Danio rerio trappc8, Trafficking protein particle complex 8

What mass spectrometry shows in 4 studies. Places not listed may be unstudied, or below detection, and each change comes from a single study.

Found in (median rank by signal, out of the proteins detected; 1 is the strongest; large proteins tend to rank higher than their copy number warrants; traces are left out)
• larval trunk | no. 890 of 5700 (1 study)
• embryo | no. 1200 of 7700 (1 study)
• atrium | no. 1700 of 5300 (1 study)
• ventricle | no. 1700 of 5000 (1 study)
• PAC2 cells | no. 3000 of 6400 (1 study)